**Homo sapiens TYROBP – TYRO protein tyrosine kinase-binding protein**

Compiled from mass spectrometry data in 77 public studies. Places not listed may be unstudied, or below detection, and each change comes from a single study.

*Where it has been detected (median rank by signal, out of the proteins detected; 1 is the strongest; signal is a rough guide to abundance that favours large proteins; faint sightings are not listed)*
- monocyte-derived macrophages  #910 of 5000 (8 studies, middle half 750 to 1500)
- microglia  #1200 of 7200 (1 study)
- THP-1 cells (Homo sapiens with Mycobacterium marinum)  #880 of 3100 (1 study)
- macrophages  #990 of 3600 (2 studies, 800 to 1200)
- iPSC-derived macrophages  #1300 of 6400 (2 studies, 500 to 2200)
- monocytes  #980 of 3400 (2 studies, 490 to 1500)
- neutrophils  #1000 of 3200 (3 studies, 790 to 3200)
- monocyte-derived mature dendritic cells  #1100 of 3900 (1 study)
- NB4 cells  #1200 of 3800 (1 study)
- mature monocyte-derived dendritic cells  #1200 of 3800 (1 study)
- THP-1 macrophages  #1500 of 4800 (7 studies, 480 to 2200)
- monocyte-derived mature dendritic cells (Homo sapiens with Human alphaherpesvirus 1)  #1400 of 3900 (1 study)
- monocyte-derived mature dendritic cells (Homo sapiens with Human alphaherpesvirus 2)  #1500 of 3900 (1 study)
- mature monocyte-derived dendritic cells (Homo sapiens with human herpesvirus 1)  #1500 of 3800 (1 study)
- bone marrow  #1500 of 3800 (2 studies, 1000 to 2000)
- mature monocyte-derived dendritic cells (Homo sapiens with human herpesvirus 2)  #1600 of 3800 (1 study)
- leukemic stem/progenitor cells  #2400 of 7800 (1 study)
- iPSC-derived microglia  #2300 of 6500 (3 studies, 920 to 4200)
- OCI-AML2 cells  #2000 of 4400 (2 studies, 1600 to 2300)
- blood neutrophils  #1900 of 4000 (5 studies, 1300 to 2500)
- spleen  #1700 of 3200 (1 study)
- THP-1 cells  #2200 of 5100 (9 studies, middle half 1400 to 3100)
- peripheral blood mononuclear cells  #2500 of 6300 (3 studies, 1900 to 2900)
- monocyte-derived dendritic cells  #1400 of 2100 (1 study)
- AML blasts  #2300 of 5000 (1 study)
- intermediate monocytes  #2200 of 4100 (1 study)
- low-density neutrophils  #2000 of 3200 (1 study)
- circulating osteoprogenitor cells  #2000 of 2900 (1 study)
- peripheral blood leukemia cells  #2800 of 5600 (3 studies)
- mobilized peripheral blood CD34+ cells  #3600 of 8300 (1 study)
- MV4-11 cells  #3000 of 5500 (4 studies, 1400 to 4500)
- MOLM-13 cells  #3600 of 7600 (2 studies, 3300 to 3900)
- acute myeloid leukemia cells  #2800 of 4300 (1 study)
- peripheral blood AML blasts  #3100 of 5500 (1 study)
- MUTZ-3 cells  #2900 of 4200 (1 study)
- AML cells  #3500 of 6000 (1 study)
- MM1 cells  #3700 of 5900 (1 study)
- ME-1 cells  #3900 of 5800 (1 study)
- PLB-985 cells  #4000 of 5900 (1 study)
- liver metastasis  #4400 of 7000 (1 study)
- ovarian tumor  #5000 of 7300 (1 study)

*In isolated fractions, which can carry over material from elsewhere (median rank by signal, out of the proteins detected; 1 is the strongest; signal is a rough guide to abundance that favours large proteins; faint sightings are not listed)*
- THP-1 macrophages, lipid droplets  #180 of 1600 (1 study)
- ascites, extracellular vesicles  #590 of 2900 (1 study)

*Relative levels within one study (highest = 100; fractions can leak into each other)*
- OCI-AML2 cells 100, THP-1 cells 57, MOLM-13 cells 52, MM1 cells 38, down to KG-1 cells 4

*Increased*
- doxycycline-induced EWSR1-FLI1 knockdown vs untreated, in human EW-7 Ewing sarcoma cells with doxycycline-inducible EWSR1-FLI1 shRNA: 3.2x (n=3)
- 14 days on 2D polystyrene vs day 0, in CD34-positive hematopoietic stem cells from mobilized peripheral blood of healthy donors, expanded in vitro: 1.8x (n=4)
- venetoclax-azacitidine resistant subline vs parental, in human HL-60 acute myeloid leukemia cells: 6.1x (n=4)
- M1 macrophages vs monocytes, in monocyte-derived myeloid cells from healthy human blood donors vs monocytes from healthy human blood donors: 2.7x (n=3)
- M2 macrophages vs monocytes, in monocyte-derived myeloid cells from healthy human blood donors vs monocytes from healthy human blood donors: 3x (n=3)
- formalin-fixed paraffin-embedded vs fresh frozen preservation, in WHO grade I meningioma tumour tissue from patients: 3.8x (n=8)
- crenolanib plus HPI-1 combination vs DMSO control, in human MOLM-14 acute myeloid leukemia cells: 1.5x (n=3)
- CAF-induced MDSC vs immature dendritic cells, in monocyte-derived myeloid cells from healthy human blood donors: 1.7x (n=3)
- PMA-differentiated M0 macrophages vs undifferentiated THP-1 monocytes, in PMA-differentiated human THP-1 macrophages vs human THP-1 cells: 7.6x (n=3)
- prostratin vs untreated, in human U1 promonocytic cells latently infected with HIV-1: 3.4x (n=3)
- DON vs untreated, in human U1 promonocytic cells latently infected with HIV-1: 1.7x (n=3)
- DON plus prostratin vs untreated, in human U1 promonocytic cells latently infected with HIV-1: 1.9x (n=3)

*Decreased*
- adrenocortical tumour vs normal adrenal tissue, in adrenal gland tissue from children: 1.8x (n=32)
- ARDS vs healthy control, in sorted CD14++CD16- classical blood monocytes of adults: 8x (n=4)
- chronic granulomatous disease vs healthy, in purified blood neutrophil granulocytes from humans: 1.9x (n=5)
- large cell neuroendocrine carcinoma vs adenocarcinoma, in early-stage non-small cell lung cancer tumours: 1.4x (n=10)
- periprosthetic joint infection vs non-infectious arthroplasty failure, in sonicate fluid from arthroplasty components removed at revision surgery from people: 1.7x (n=24)
- 20 nm ammonium gold nanoparticles (15 µg/mL, 24 h) vs untreated, in undifferentiated human THP-1 monocytic cells: 2.9x (n=3)